Title: Danio rerio emc3 ER membrane protein complex subunit 3 [Q7SXW4]

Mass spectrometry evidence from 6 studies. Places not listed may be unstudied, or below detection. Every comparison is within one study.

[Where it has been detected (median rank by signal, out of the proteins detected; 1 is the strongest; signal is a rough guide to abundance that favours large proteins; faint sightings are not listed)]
- retina [rank 480 of 1300 (1 study)]
- PAC2 cells [rank 1100 of 6400 (1 study)]
- brain [rank 480 of 800 (1 study)]
- liver [rank 2600 of 5200 (1 study)]
- larva [rank 3600 of 6000 (1 study)]
- larval trunk [rank 3600 of 5700 (1 study)]